Title: C4B63_22g173 – Coatomer subunit beta in Trypanosoma cruzi

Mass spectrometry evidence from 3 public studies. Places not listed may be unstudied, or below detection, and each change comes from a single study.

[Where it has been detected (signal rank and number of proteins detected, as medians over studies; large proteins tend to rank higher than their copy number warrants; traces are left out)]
- cultured cells (Trypanosoma cruzi with Rattus norvegicus) — rank 170 of 3100 (1 study)
- cultured cells — rank 200 of 3200 (1 study)
- trypomastigotes — rank 750 of 2300 (1 study)

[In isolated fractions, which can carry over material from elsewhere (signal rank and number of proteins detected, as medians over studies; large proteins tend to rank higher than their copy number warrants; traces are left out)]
- cultured cells, soluble fraction — rank 520 of 2000 (1 study)